Title: yjdM (Protein YjdM), Escherichia coli [P0AFJ1]

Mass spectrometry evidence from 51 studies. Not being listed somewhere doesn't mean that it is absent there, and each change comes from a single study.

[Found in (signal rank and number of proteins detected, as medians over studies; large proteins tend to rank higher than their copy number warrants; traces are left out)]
- cultured cells (Escherichia coli with Escherichia phage hildybeyeler) — #260 of 2400 (1 study)
- cultured cells (Escherichia coli with Escherichia virus T7) — #670 of 2700 (1 study)
- biofilm — #580 of 2100 (2 studies, 450 to 720)
- cultured cells (Escherichia coli with Eggerthella lenta) — #470 of 1300 (1 study)
- cultured cells — #590 of 1800 (45 studies, middle half 390 to 770)
- adhered cells — #570 of 1000 (1 study)
- cultured cells (Escherichia coli with Piromyces finnis) — #920 of 1600 (1 study)

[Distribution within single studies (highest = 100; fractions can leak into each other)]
- fractions of cultured cells: Tris-soluble fraction 100

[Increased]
- early stationary phase vs exponential phase — Escherichia coli K-12 DH5α cells grown in M9LB medium — 1.5-fold (n=3)
- 5x rnpA49 amplification vs rnpA49 parent, both at 40 C — Escherichia coli K-12 MG1655 cultures — 1.9-fold (n=2)
- tusA deletion vs wild type — Escherichia coli BW25113 cells grown anaerobically in LB with nitrate — 1.6-fold (n=3)
- mnmA deletion vs wild type — Escherichia coli BW25113 cells grown anaerobically in LB with nitrate — 1.7-fold (n=3)
- corramycin (0.125x MIC) vs DMSO — Escherichia coli ATCC 25922 cells grown in LB to early stationary phase — 1.6-fold (n=4)
- tolC ybjP double deletion vs wild type, exponential phase — Escherichia coli BW25113 cells grown in Mueller Hinton broth, exponential phase — 2-fold (n=3)

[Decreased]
- aerobic vs anaerobic growth, wild type — uropathogenic Escherichia coli CFT073 cells grown in MOPS glucose minimal medium — 1.7-fold (n=3)

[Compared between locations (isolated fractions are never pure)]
- Tris/Triton X-100-soluble fraction vs Tris-soluble fraction — Escherichia coli K-12 MG1655 cells grown in LB to early stationary phase — quantified only in Tris-soluble (n=3)